**Canis lupus RAB10 (Ras-related protein Rab-10)**

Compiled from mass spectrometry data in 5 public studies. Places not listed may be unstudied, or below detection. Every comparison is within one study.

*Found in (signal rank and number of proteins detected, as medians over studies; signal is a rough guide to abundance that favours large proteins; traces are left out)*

endothelial colony-forming cells; rank 120 of 7200 (1 study)
mammary tumor; rank 430 of 2000 (1 study)

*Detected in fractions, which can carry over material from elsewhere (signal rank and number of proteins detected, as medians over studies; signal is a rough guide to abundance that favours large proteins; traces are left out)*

duodenum, mucus; rank 130 of 3300 (1 study)
jejunum, mucus; rank 160 of 3500 (1 study)
ileum, mucus; rank 170 of 3100 (1 study)
proximal colon, mucus; rank 190 of 3200 (1 study)
distal colon, mucus; rank 200 of 3600 (1 study)
dog uterine stromal cells, extracellular vesicles; rank 230 of 2200 (1 study)
cecum, mucus; rank 340 of 2700 (1 study)

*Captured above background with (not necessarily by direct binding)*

streptavidin pull-downs of APEX2 proximity-labelled proteins from MDCK-II cells | Pals1-APEX2-EGFP (0 min) vs NES-APEX2 control | 2.2x (n=4)